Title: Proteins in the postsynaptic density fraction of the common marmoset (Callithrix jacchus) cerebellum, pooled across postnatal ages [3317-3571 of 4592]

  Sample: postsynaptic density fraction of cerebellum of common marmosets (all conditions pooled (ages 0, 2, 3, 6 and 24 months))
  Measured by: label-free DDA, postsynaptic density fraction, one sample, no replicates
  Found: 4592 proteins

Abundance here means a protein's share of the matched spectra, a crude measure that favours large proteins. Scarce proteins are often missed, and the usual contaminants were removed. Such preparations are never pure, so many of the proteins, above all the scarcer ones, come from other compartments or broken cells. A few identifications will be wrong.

id	protein name	abundance (ppm)
gi675671687	ragulator complex protein LAMTOR5	30
gi675713521	stathmin-4 isoform X1	30
gi675720081	receptor expression-enhancing protein 1 isoform X1	30
gi675698566	calcitonin	30
gi675691129	cytochrome c oxidase assembly protein COX16 homolog, mitochondrial isoform X2	30
gi675643871	delta-sarcoglycan isoform X2	30
gi675637755	GTP:AMP phosphotransferase AK3, mitochondrial isoform X1	30
gi532519516	DAZ-associated protein 1 isoform b	30
gi532509835	protein lunapark	30
gi532273828	aspartoacylase	30
gi390477223	WD repeat-containing protein 26	30
gi296229436	protoporphyrinogen oxidase isoform X1	30
gi296220983	cytochrome c oxidase assembly protein COX15 homolog isoform X1	30
gi296204124	28S ribosomal protein S11, mitochondrial isoform X1	30
gi296201711	Golgi SNAP receptor complex member 2 isoform X4	30
gi1061003528	oxysterol-binding protein-related protein 6 isoform X1	30
gi675666217	calcium-binding protein 39	30
gi1060936066	laminin subunit gamma-3 isoform X1	30
gi532271498	BRI3-binding protein precursor	30
gi1061017270	monocarboxylate transporter 2 isoform X1	30
gi1060946044	UPF0505 protein C16orf62 homolog	30
gi1060973447	LOW QUALITY PROTEIN: basal cell adhesion molecule	30
gi532509127	transportin-2 isoform 2	30
gi1061013640	LOW QUALITY PROTEIN: 3-hydroxyisobutyrate dehydrogenase, mitochondrial	30
gi296211691	electroneutral sodium bicarbonate exchanger 1	30
gi1060962420	rab5 GDP/GTP exchange factor isoform X1	30
gi296190409	endoplasmic reticulum resident protein 44	30
gi296201276	syntaxin-8	30
gi296205145	general transcription factor 3C polypeptide 3	30
gi296207995	protein mago nashi homolog	30
gi296208827	methylosome protein 50 isoform X1	30
gi390480413	prefoldin subunit 3 isoform X1	30
gi532208935	phospholipase D3	30
gi532441151	CDGSH iron-sulfur domain-containing protein 2	30
gi675640487	thioredoxin reductase 2, mitochondrial	30
gi675696383	disks large homolog 2 isoform X6	30
gi390459640	serine/threonine-protein phosphatase 2A catalytic subunit alpha isoform	30
gi1060958503	tubulin alpha-1B chain-like	30
gi296207386	neuron-specific calcium-binding protein hippocalcin	30
gi1060994185	cytospin-B isoform X1	30
gi296216217	LOW QUALITY PROTEIN: centromere/kinetochore protein zw10 homolog	30
gi1060960912	acyl-CoA:lysophosphatidylglycerol acyltransferase 1 isoform X1	30
gi1060962566	protein CASP isoform X1	30
gi1060976997	LOW QUALITY PROTEIN: rho GTPase-activating protein 33	30
gi1061004871	coiled-coil domain-containing protein 93 isoform X1	30
gi532281262	ephrin type-A receptor 8 isoform 1 precursor	30
gi675668870	regulator of chromosome condensation isoform X1	30
gi675657560	zinc finger protein 512B	30
gi532503231	zinc finger CCCH domain-containing protein 14 isoform 2	30
gi296189894	LOW QUALITY PROTEIN: endoplasmic reticulum metallopeptidase 1	30
gi1061010564	AT-hook DNA-binding motif-containing protein 1	30
gi1060962815	tectonin beta-propeller repeat-containing protein 1	30
gi675744695	transgelin-2 isoform X1	30
gi1060978508	rap guanine nucleotide exchange factor 2 isoform X1	30
gi296200668	exportin-2 isoform X1	30
gi296209032	cytosolic 5'-nucleotidase 3A isoform X1	30
gi296226048	sorting nexin-4 isoform X1	30
gi390477801	LOW QUALITY PROTEIN: corticosteroid 11-beta-dehydrogenase isozyme 2	30
gi532441335	pogo transposable element with ZNF domain isoform 1	30
gi675687602	RNA polymerase-associated protein RTF1 homolog	30
gi675769733	inositol polyphosphate 5-phosphatase OCRL-1 isoform X6	30
gi1060937409	histone acetyltransferase p300	30
gi1060933947	semaphorin-4D	30
gi675696882	beta-arrestin-1 isoform X1	30
gi675689965	mitogen-activated protein kinase kinase kinase kinase 5 isoform X1	30
gi532346361	immunoglobulin superfamily member 3 isoform 2 precursor	30
gi296232050	splicing factor, arginine/serine-rich 15 isoform X1	30
gi296192709	teneurin-2 isoform X1	30
gi1060962774	actin-related protein 2/3 complex subunit 1B	30
gi675771298	vesicle-associated membrane protein 7 isoform X1	30
gi675653218	opioid growth factor receptor-like protein 1 isoform X1	30
gi675643272	ubiquitin-conjugating enzyme E2 D2 isoform X2	30
gi532452569	transmembrane emp24 domain-containing protein 2 precursor	30
gi400153884	peptide chain release factor 1, mitochondrial	30
gi315570282	selenoprotein H	30
gi296236798	ras-related protein Rab-39B	30
gi296232187	Purkinje cell protein 4	30
gi1060960770	LOW QUALITY PROTEIN: BTB/POZ domain-containing protein KCTD3	30
gi296229418	prefoldin subunit 2 isoform X2	30
gi296214080	histidine triad nucleotide-binding protein 1	30
gi296190711	erythrocyte band 7 integral membrane protein	30
gi1061008925	protein FAM107B isoform X2	30
gi1060944626	Parkinson disease 7 domain-containing protein 1 isoform X1	30
gi1060937835	probable E3 ubiquitin-protein ligase HERC1 isoform X1	30
gi532513016	potassium/sodium hyperpolarization-activated cyclic nucleotide-gated channel 1	30
gi675712666	LOW QUALITY PROTEIN: antigen KI-67	30
gi532218987	fibroblast growth factor receptor 3 isoform 3 precursor	27
gi1061013737	insulin-like growth factor 2 mRNA-binding protein 3	27
gi1060934875	transcriptional repressor NF-X1 isoform X1	27
gi1060967540	UPF0183 protein C16orf70 homolog	27
gi1060985191	LOW QUALITY PROTEIN: 1-acyl-sn-glycerol-3-phosphate acyltransferase alpha	27
gi390462402	leucine zipper putative tumor suppressor 3 isoform X1	27
gi1061021310	leucine-rich repeat and immunoglobulin-like domain-containing nogo receptor-interacting protein 1	27
gi296221476	glutaredoxin-3	27
gi296224269	sorting nexin-17	27
gi296224379	splicing factor 3B subunit 6	27
gi296225915	U6 snRNA-associated Sm-like protein LSm3	27
gi296236087	ras-related protein Rab-9B	27
gi1061018403	rho-related GTP-binding protein RhoF	27
gi532334643	phosphatase and actin regulator 3 isoform 1	27
gi532515064	protein FAM171B precursor	27
gi532524166	PRA1 family protein 2	27
gi675663471	protein IWS1 homolog isoform X1	27
gi675695554	thymocyte nuclear protein 1 isoform X1	27
gi675715271	LOW QUALITY PROTEIN: protein FAM210A	27
gi675718698	39S ribosomal protein L30, mitochondrial isoform X1	27
gi1060975674	pre-mRNA-splicing factor SYF1	27
gi296219798	rho GTPase-activating protein 17 isoform X1	27
gi1060964499	receptor expression-enhancing protein 5 isoform X1	27
gi532445551	alanine--tRNA ligase, mitochondrial	27
gi532520740	echinoderm microtubule-associated protein-like 6	27
gi675663050	AP-3 complex subunit sigma-2 isoform X1	27
gi1060960668	LOW QUALITY PROTEIN: myelin protein P0	27
gi296203592	ubiquitin carboxyl-terminal hydrolase 12 isoform X1	27
gi675708723	annexin A7 isoform X1	27
gi675704634	SUMO-conjugating enzyme UBC9	27
gi532451945	apoptosis-stimulating of p53 protein 1	27
gi532288490	inositol-3-phosphate synthase 1 isoform 1	27
gi296229371	nicastrin isoform X1	27
gi296199262	DBH-like monooxygenase protein 1	27
gi296192623	LOW QUALITY PROTEIN: U7 snRNA-associated Sm-like protein LSm11	27
gi296190910	prostaglandin E synthase 2 isoform X1	27
gi166831595	RNA binding motif protein 12 (predicted)	27
gi1061019725	cyclin-dependent kinase-like 5	27
gi532504712	NEDD4-like E3 ubiquitin-protein ligase WWP2 isoform WWP2-FL	27
gi296220505	vacuolar protein sorting-associated protein 26A isoform X1	27
gi1060933226	zinc finger protein ZIC 1	27
gi1060958217	cohesin subunit SA-1	27
gi1060959588	RNA-binding protein MEX3A	27
gi1060974424	UBX domain-containing protein 6	27
gi296193362	rRNA methyltransferase 2, mitochondrial	27
gi296199577	1-acyl-sn-glycerol-3-phosphate acyltransferase delta	27
gi296206485	39S ribosomal protein L20, mitochondrial isoform X2	27
gi296212723	5'-nucleotidase domain-containing protein 3	27
gi296228681	U4/U6 small nuclear ribonucleoprotein Prp3 isoform X1	27
gi296233322	transmembrane protein 59-like isoform X2	27
gi296236847	transmembrane protein 266	27
gi532278778	insulin-like growth factor-binding protein-like 1 precursor	27
gi532345129	UPF0515 protein C19orf66	27
gi675753113	COX assembly mitochondrial protein 2 homolog	27
gi296197494	serine/threonine-protein kinase PRP4 homolog isoform X1	27
gi675659624	transcription elongation factor, mitochondrial isoform X1	27
gi675756023	C2 calcium-dependent domain-containing protein 4C	27
gi296205950	COP9 signalosome complex subunit 8	27
gi296210924	heme-binding protein 1	27
gi296213879	sorbitol dehydrogenase	27
gi296214233	sprouty-related, EVH1 domain-containing protein 1 isoform X1	27
gi296223958	S1 RNA-binding domain-containing protein 1 isoform X1	27
gi296232150	Down syndrome critical region protein 3 isoform X1	27
gi390462641	syndecan-4	27
gi390465805	peptidyl-prolyl cis-trans isomerase H isoform X1	27
gi532518988	sortilin isoform 1 preproprotein	27
gi675658493	beclin-1 isoform X1	27
gi675666524	transcription termination factor 4, mitochondrial isoform X1	27
gi675706639	THUMP domain-containing protein 1	27
gi675751317	copine-2 isoform X1	27
gi532341035	A-kinase anchor protein 12 isoform 1	27
gi1061009758	pantothenate kinase 4	27
gi1060948045	actin-binding LIM protein 1 isoform X13	27
gi532216357	pyruvate kinase isozymes M1/M2 isoform a	27
gi1060964235	septin-8 isoform X3	27
gi532287192	monofunctional C1-tetrahydrofolate synthase, mitochondrial isoform 2 precursor	27
gi675770559	synaptic functional regulator FMR1 isoform X10	27
gi675659270	carbonic anhydrase 4	27
gi675671809	rho-related GTP-binding protein RhoC	27
gi296193535	beta-synuclein	27
gi1060954692	ribonuclease P protein subunit p14 isoform X1	27
gi532514716	succinate dehydrogenase [ubiquinone] cytochrome b small subunit, mitochondrial precursor	27
gi1060985178	LOW QUALITY PROTEIN: proline-rich transmembrane protein 1	27
gi296193958	m7GpppN-mRNA hydrolase isoform X1	27
gi296210100	LSM8 homolog, U6 small nuclear RNA associated	27
gi296189727	annexin A1	27
gi1060988278	ethylmalonyl-CoA decarboxylase isoform X1	27
gi296217919	COMM domain-containing protein 9 isoform X1	27
gi296227292	collagen alpha-1(XIV) chain	27
gi675723920	DNA (cytosine-5)-methyltransferase 3A isoform X1	27
gi675641798	ceramide kinase	27
gi391852050	huntingtin	27
gi296213064	LOW QUALITY PROTEIN: heat shock protein beta-8	27
gi296199326	mitogen-activated protein kinase kinase kinase 5	27
gi1060969915	collagen alpha-1(VI) chain	27
gi1060948357	receptor-type tyrosine-protein phosphatase epsilon isoform X1	27
gi532516506	adenomatous polyposis coli protein 2	27
gi1061002134	FERM, RhoGEF and pleckstrin domain-containing protein 2	27
gi675684754	LOW QUALITY PROTEIN: E1A-binding protein p400	27
gi675679753	chromobox protein homolog 5 isoform X1	27
gi532523162	cohesin subunit SA-2 isoform a	27
gi532347385	cadherin EGF LAG seven-pass G-type receptor 2 precursor	27
gi532282574	unconventional myosin-Vb	27
gi1060982996	syntaxin-18	27
gi532514010	AT-rich interactive domain-containing protein 1A isoform a	27
gi1060962513	LOW QUALITY PROTEIN: tyrosine-protein kinase BAZ1B	27
gi675711006	protein O-GlcNAcase	27
gi675700072	midkine	27
gi675646342	NAD kinase 2, mitochondrial isoform X1	27
gi532520832	glutathione S-transferase kappa 1 isoform a	27
gi296210500	putative RNA-binding protein Luc7-like 2 isoform X2	27
gi390466531	LOW QUALITY PROTEIN: transmembrane emp24 domain-containing protein 4	27
gi1060942522	folate receptor alpha	27
gi1060943564	complement C1q tumor necrosis factor-related protein 4 isoform X1	27
gi1060949706	elongator complex protein 3	27
gi1060952721	LOW QUALITY PROTEIN: general transcription factor 3C polypeptide 2	27
gi1060974516	phospholipid phosphatase-related protein type 2 isoform X1	27
gi296216949	lysosomal Pro-X carboxypeptidase isoform X1	27
gi1060979128	NADH dehydrogenase [ubiquinone] 1 subunit C1, mitochondrial	27
gi296222395	ankyrin repeat domain-containing protein 29 isoform X1	27
gi296224411	pumilio homolog 2 isoform X2	24
gi675744893	CD48 antigen isoform X1	24
gi296200868	CDK5 and ABL1 enzyme substrate 2	24
gi296222015	BAG family molecular chaperone regulator 4	24
gi296234437	leucine-rich repeat-containing protein 4B	24
gi390473171	vesicle transport through interaction with t-SNAREs homolog 1A isoform X1	24
gi390478712	LOW QUALITY PROTEIN: anoctamin-8	24
gi532206833	TBC1 domain family member 15 isoform 1	24
gi532443441	protein Smaug homolog 1 isoform 1	24
gi532445007	alpha/beta hydrolase domain-containing protein 10, mitochondrial isoform 1 precursor	24
gi532452821	WD repeat-containing protein 91	24
gi532512266	nucleolar GTP-binding protein 1	24
gi675738455	protein C3orf33 homolog	24
gi675741596	UAP56-interacting factor isoform X1	24
gi675775509	mitochondrial dynamics protein MID51	24
gi1061016309	solute carrier family 2, facilitated glucose transporter member 3	24
gi390476591	5'-AMP-activated protein kinase subunit beta-2 isoform X2	24
gi532273056	protein phosphatase 1E	24
gi532329997	transcription elongation factor A protein-like 5	24
gi532437891	secretogranin-1 precursor	24
gi532451695	exportin-7	24
gi675671547	protein FAM102B	24
gi675703178	glutathione S-transferase P isoform X2	24
gi675751074	alpha-ketoglutarate-dependent dioxygenase FTO	24
gi675761839	DNA repair protein XRCC1	24
gi296193570	H/ACA ribonucleoprotein complex subunit 2 isoform X1	24
gi1061016394	sodium-coupled neutral amino acid transporter 1 isoform X1	24
gi296197921	ubiquinol-cytochrome-c reductase complex assembly factor 2	24
gi1060957152	protein FAM49B isoform X2	24
gi675667734	protein RER1	24
gi1060967134	cadherin-11 isoform X1	24
gi675642106	protein ABHD11	24
gi532440747	sphingosine 1-phosphate receptor 1	24
gi532276572	putative alpha-ketoglutarate-dependent dioxygenase ABH5	24
gi532213955	putative phospholipid-transporting ATPase VB	24
gi296235984	transmembrane protein 35	24
gi296225445	LOW QUALITY PROTEIN: choline dehydrogenase, mitochondrial	24
gi296219932	CDP-diacylglycerol--inositol 3-phosphatidyltransferase isoform X1	24
gi296203759	ubiquitin-fold modifier 1	24
gi675669716	receptor-type tyrosine-protein phosphatase F	24
gi296235130	peroxiredoxin-4 isoform X1	24
gi1060930181	LOW QUALITY PROTEIN: kelch-like protein 22	24
gi1061012247	kynurenine--oxoglutarate transaminase 3	24
gi1060955102	phosphatidate cytidylyltransferase, mitochondrial isoform X1	24
gi1061019806	THO complex subunit 2 isoform X2	24
gi1061020269	WD repeat-containing protein 44 isoform X1	24
gi296191836	pyridoxal phosphate phosphatase	24
gi296193555	nucleolar protein 16 isoform X1	24
gi296206236	signal transducing adapter molecule 1 isoform X1	24